== LPE 20:5 ==

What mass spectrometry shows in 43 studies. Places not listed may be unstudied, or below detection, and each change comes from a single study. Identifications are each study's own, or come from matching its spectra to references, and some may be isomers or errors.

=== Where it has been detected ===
- liver (Mus musculus) | 8 studies
- blood plasma (Homo sapiens) | 4 studies
- kidney (Mus musculus) | 3 studies
- blood plasma (Mus musculus) | 3 studies
- blood serum (Mus musculus) | 3 studies
- blood serum (Homo sapiens) | 2 studies
- left ventricle (Homo sapiens) | 2 studies
- brain (Mus musculus) | 2 studies
- sciatic nerve (Mus musculus) | 2 studies
- eggs (Aedes albopictus) | 1 study
- skeletal muscle (Danio rerio) | 1 study
- GSC 8-11 cells (Homo sapiens) | 1 study
- pancreatic cyst fluid (Homo sapiens) | 1 study
- visceral adipose tissue (Homo sapiens) | 1 study
- esophagus (Homo sapiens) | 1 study
- prostate (Homo sapiens) | 1 study
- brain organoids (Homo sapiens) | 1 study
- adipose stem cells (Homo sapiens) | 1 study
- MCF-7 cells (Homo sapiens) | 1 study
- MIA PaCa-2 cells (Homo sapiens) | 1 study
- frontal cortex (Homo sapiens) | 1 study
- RCC4 cells (Homo sapiens) | 1 study
- C2C12 cells (Mus musculus) | 1 study
- adrenal gland (Mus musculus) | 1 study
- brown adipose tissue (Mus musculus) | 1 study
- ear skin (Mus musculus) | 1 study
- small intestine (Mus musculus) | 1 study
- retina (Mus musculus) | 1 study
- dorsal root ganglion (Mus musculus) | 1 study
- epididymal adipose tissue (Mus musculus) | 1 study
- cerebral cortex (Mus musculus) | 1 study
- skeletal muscle (Mus musculus) | 1 study
- adipose tissue (Mus musculus) | 1 study
- lung (Mus musculus) | 1 study
- KPC cells (Mus musculus) | 1 study
- mPDAC1 cells (Mus musculus) | 1 study
- pancreatic cancer cells (Mus musculus) | 1 study
- blood plasma (Rattus norvegicus) | 1 study
- distal colon (Rattus norvegicus) | 1 study
- colon (Rattus norvegicus) | 1 study
- intestinal neoplasm (Rattus norvegicus) | 1 study
- optic chiasm (Xenopus laevis) | 1 study
- optic tectum (Xenopus laevis) | 1 study

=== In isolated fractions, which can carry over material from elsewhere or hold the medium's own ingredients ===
- corpus luteum, lipid droplets (Bos taurus) | 1 study
- frontal cortex, extracellular vesicles (Homo sapiens) | 1 study

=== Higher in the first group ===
- brain of 8-10 week old male C57BL/6J mice; Fads2 knockout vs wild type: 3.3x (n=3)
- colon of rats; fish oil vs control: 10x (n=3)
- distal colon of rats; fish oil vs no fish oil, without tumor: 7.2x (n=3)
- distal colon of rats; fish oil vs no fish oil, with tumor: 4.9x (n=3)
- kidney of 8-10 week old male C57BL/6J mice; Fads2 knockout vs wild type: 2.7x (n=3)
- liver of 8-10 week old male C57BL/6J mice; Fads2 knockout vs wild type: 2x (n=3)
- KrasG12D; Trp53-null mouse pancreatic ductal adenocarcinoma cells (mPDAC1) cultured in RPMI-1640; lipid-depleted vs lipid-replete serum, in RPMI: 1.8x (n=3)
- KrasG12D; Trp53-null mouse pancreatic ductal adenocarcinoma cells (mPDAC1) cultured in TIFM; lipid-depleted vs lipid-replete serum, in TIFM: 2.5x (n=3)
- KrasG12D; Trp53-null mouse pancreatic ductal adenocarcinoma cells (mPDAC1) cultured in TIFM supplemented with 1.149 mM arginine; lipid-depleted vs lipid-replete serum, in TIFM + arginine: 5.4x (n=3)

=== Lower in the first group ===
- blood plasma of male C57BL/6 mice; high-fat diet vs control diet, at 16 weeks: 1.6x (n=10)
- blood plasma of male C57BL/6 mice; high-fat diet for 10 weeks vs chow diet, both in adult mice: 13x (n=10)
- serum of adult male C57BL/6 mice; deoxycholic acid in drinking water vs plain water, both on chow diet: 1.6x (n=11)
- serum of adult male C57BL/6 mice; high-fat diet vs chow diet, both with plain water: 2x (n=11)
- serum of adult male C57BL/6 mice; high-fat diet vs chow diet, both with plain water: 1.8x (n=11)
- serum of adult mice; fasted vs fed in TgL mice after tamoxifen: 1.7x (n=4)
- 11-day-old eggs of Aedes albopictus; diapause-inducing short-day vs diapause-averting long-day photoperiod: 2.2x (n=4)
- liver of adult male mice; chronic 10% CCl4 vs olive oil control: 1.5x (n=6)
- liver of adult male mice; acute 1% CCl4 vs olive oil control: 1.5x (n=6)
- liver of adult male mice; acute 5% CCl4 vs olive oil control: 1.6x (n=6)
- sciatic nerve of mice; db/db diabetic vs db/m control: 1.7x (n=10)
- femoral muscle of male C57BL/6J mice; aged (112 weeks) vs young (8 weeks): 2.7x (n=5)